Interferon-gamma response of mouse Kras-driven cancer cells

Kras-driven mouse cancer cells carrying an empty pMXs retroviral vector were treated with interferon gamma and compared with untreated cells. Interferon gamma binds its receptor, which includes the subunit Ifngr1, and activates JAK kinases and the transcription factor STAT1. STAT1 then induces antiviral and antigen-presentation genes. The study links this pathway to growth arrest of cancer cells attacked by NK and CD8+ T cells.

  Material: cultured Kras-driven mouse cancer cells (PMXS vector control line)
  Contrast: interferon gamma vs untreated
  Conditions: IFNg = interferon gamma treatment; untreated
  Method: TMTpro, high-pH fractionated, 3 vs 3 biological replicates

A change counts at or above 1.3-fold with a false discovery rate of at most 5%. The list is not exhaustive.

Of 1789 proteins tested, 51 were higher and 48 lower in “IFNg” than in “untreated”.

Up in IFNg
  Gbp2 – Guanylate-binding protein 2 [Q9Z0E6] [4.4×]
  Tgtp2 – T-cell-specific guanine nucleotide triphosphate-binding protein 2 [Q3T9E4] [2.8×]
  Ifi47 – GTP-binding protein [Q61635] [2.7×]
  Stat1 – Signal transducer and activator of transcription [Q99K94] [2.6×]
  H2-D1 – H-2 class I histocompatibility antigen, D-B alpha chain [P01899] [2.4×]
  Bst2 – Bone marrow stromal antigen 2 [Q8R2Q8] [2.3×]
  Ppp1r9b – Neurabin-2 [Q6R891] [2.3×]
  Dtx3l – E3 ubiquitin-protein ligase DTX3L [Q3UIR3] [2×]
  Polr1b – DNA-directed RNA polymerase I subunit RPA2 [P70700] [1.9×]
  Irgm1 – Immunity-related GTPase family M protein 1 [Q60766] [1.8×]
  Nampt – Nicotinamide phosphoribosyltransferase [Q99KQ4] [1.7×]
  Lgals1 – Galectin-1 [P16045] [1.6×]
  Rflnb – Refilin-B [Q5SVD0] [1.6×]
  Pls1 – Plastin-1 [Q3V0K9] [1.6×]
  Wars1 – Tryptophan--tRNA ligase, cytoplasmic [P32921] [1.6×]
  Stat2 – Signal transducer and activator of transcription [Q9QXJ2] [1.6×]
  Actn4 – Alpha-actinin-4 [P57780] [1.6×]
  Pdlim1 – PDZ and LIM domain protein 1 [O70400] [1.5×]
  Misp – Mitotic interactor and substrate of PLK1 [Q9D279] [1.5×]
  Cnnm3 – Metal transporter CNNM3 [Q32NY4] [1.5×]
  Dstn – Destrin [Q9R0P5] [1.5×]
  Abhd12 – 2-arachidonoylglycerol hydrolase ABHD12 [D6RFU2] [1.5×]
  Lgals3 – Galectin-3 [P16110] [1.5×]
  Cpsf1 – Cleavage and polyadenylation-specificity factor subunit 1 [A0A2R8VK76] [1.5×]
  Rnf213 – E3 ubiquitin-protein ligase RNF213 [A0A171EBL2] [1.5×]
  Aldh1a3 – Aldehyde dehydrogenase family 1 member A3 [G3UWP3] [1.4×]
  Rps7 – Small ribosomal subunit protein eS7 [P62082] [1.4×]
  Ssr3 – Translocon-associated protein subunit gamma [Q9DCF9] [1.4×]
  Lima1 – LIM domain and actin-binding protein 1 [Q9ERG0] [1.4×]
  Icam1 – Intercellular adhesion molecule 1 [P13597] [1.4×]
  Twf1 – Twinfilin-1 [Q91YR1] [1.4×]
  Pakap – Paralemmin A kinase anchor protein [A2API8] [1.4×]
  Chp1 – Calcineurin B homologous protein 1 [P61022] [1.4×]
  Lmo7 – LIM domain only 7 [E9PYI7] [1.4×]
  Atxn10 – Ataxin-10 [P28658] [1.3×]
  Vwa5a – von Willebrand factor A domain-containing protein 5A [Q99KC8] [1.3×]
  Kif2c – Kinesin-like protein KIF2C [Q922S8] [1.3×]
  Sorbs2 – Sorbin and SH3 domain-containing protein 2 [Q3UTJ2] [1.3×]
  Soat1 – Sterol O-acyltransferase 1 [Q61263] [1.3×]
  Sdcbp2 – Syntenin-2 [Q99JZ0] [1.3×]
  Ilf2 – Interleukin enhancer-binding factor 2 [Q9CXY6] [1.3×]
  Gm20431 – Predicted gene 20431 [E9PY39] [1.3×]
  Dcakd – Dephospho-CoA kinase domain-containing protein [Q8BHC4] [1.3×]
  Ssh1 – Protein phosphatase Slingshot homolog 1 [Q76I79] [1.3×]
  Ccny – Cyclin-Y [Q8BGU5] [1.3×]
  Lap3 – Cytosol aminopeptidase [Q9CPY7] [1.3×]
  Umps – Uridine 5'-monophosphate synthase [P13439] [1.3×]
  Cfl1 – Cofilin-1 [P18760] [1.3×]
  Slfn9 – Schlafen family member 9 [B1ARD6] [1.3×]
  Ifi204 – Interferon-activable protein 204 [P0DOV2] [1.3×]
  Anxa8 – Annexin A8 [O35640] [1.3×]

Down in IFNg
  Dmbt1 – Scavenger receptor cysteine-rich domain-containing protein DMBT1 [Q60997] [2.5×]
  Myh14 – Myosin-14 [Q6URW6] [2.4×]
  Slc39a7 – Zinc transporter SLC39A7 [Q31125] [2×]
  Rpl37 – Large ribosomal subunit protein eL37 [Q9D823] [1.6×]
  Taf15 – TAF15 RNA polymerase II, TATA box binding protein (TBP)-associated factor [Q8BQ46] [1.6×]
  Top1 – DNA topoisomerase 1 [Q04750] [1.6×]
  Hltf – Helicase-like transcription factor [Q6PCN7] [1.6×]
  Myh9 – Myosin-9 [Q8VDD5] [1.6×]
  Psip1 – PC4 and SFRS1-interacting protein [Q99JF8] [1.6×]
  Mfge8 – Lactadherin [P21956] [1.6×]
  Itga1 – Integrin alpha-1 [Q3V3R4] [1.5×]
  Sltm – SAFB-like transcription modulator [Q8CH25] [1.5×]
  Itgb4 – Integrin beta-4 [A2A863] [1.5×]
  Atxn2 – Ataxin-2 [F6V8M6] [1.5×]
  Parp1 – Poly [ADP-ribose] polymerase [Q921K2] [1.5×]
  Igsf3 – Immunoglobulin superfamily member 3 [Q6ZQA6] [1.4×]
  Heatr5a – HEAT repeat-containing protein 5A [Q5PRF0] [1.4×]
  Ncor1 – Nuclear receptor corepressor 1 [E9Q2B2] [1.4×]
  Ddx54 – ATP-dependent RNA helicase DDX54 [Q8K4L0] [1.4×]
  Lig3 – DNA ligase [Q3UC82] [1.4×]
  Ugt1a7 – UDP-glucuronosyltransferase 1A7 [Q6ZQM8] [1.4×]
  Snd1 – Staphylococcal nuclease domain-containing protein 1 [Q78PY7] [1.4×]
  Lamc1 – Laminin subunit gamma-1 [F8VQJ3] [1.4×]
  Sfpq – Splicing factor, proline- and glutamine-rich [Q8VIJ6] [1.4×]
  Myo1e – Unconventional myosin-Ie [E9Q634] [1.4×]
  Fv4 – Retrovirus-related Env polyprotein from Fv-4 locus [P11370] [1.4×]
  Hnrnpu – Heterogeneous nuclear ribonucleoprotein U [Q8VEK3] [1.4×]
  Xrcc1 – DNA repair protein XRCC1 [Q60596] [1.4×]
  Scaf11 – SR-related CTD-associated factor 11 [E9PZM7] [1.4×]
  Acin1 – Apoptotic chromatin condensation inducer in the nucleus [Q9JIX8] [1.4×]
  Aqp1 – Aquaporin-1 [Q02013] [1.4×]
  Ap2a1 – AP-2 complex subunit alpha-1 [P17426] [1.4×]
  Rpa1 – Replication protein A subunit [Q5SWN2] [1.4×]
  Uhrf1 – E3 ubiquitin-protein ligase UHRF1 [Q8VDF2] [1.3×]
  Eps15 – Epidermal growth factor receptor substrate 15 [F6W2Q5] [1.3×]
  Cenpv – Centromere protein V [Q9CXS4] [1.3×]
  Myo7a – Unconventional myosin-VIIa [P97479] [1.3×]
  Myo1a – Unconventional myosin-Ia [O88329] [1.3×]
  Dock1 – Dedicator of cytokinesis protein 1 [Q8BUR4] [1.3×]
  Myo18a – Unconventional myosin-XVIIIa [E9QAX2] [1.3×]
  Acvr1b – Activin receptor type-1B [Q61271] [1.3×]
  Itgav – Integrin alpha-V [A2AKI5] [1.3×]
  Pgap1 – GPI inositol-deacylase [Q3UUQ7] [1.3×]
  Nid1 – Nidogen-1 [P10493] [1.3×]
  Ephb4 – Receptor protein-tyrosine kinase [Q8C8K1] [1.3×]
  Xrcc6 – ATP-dependent DNA helicase 2 subunit 1 [A0A0R4J187] [1.3×]
  Slc44a1 – Choline transporter-like protein 1 [A2AMH4] [1.3×]
  Col18a1 – Collagen alpha-1(XVIII) chain [E9QPX1] [1.3×]

The increases are dominated by interferon-stimulated proteins: the guanylate-binding protein Gbp2, the immunity-related GTPases Irgm1, Tgtp2 and Ifi47, Stat1 and Stat2, Bst2, tryptophanyl-tRNA ligase and the MHC class I chain H2-D1. Together they show an intact signalling response in these cells.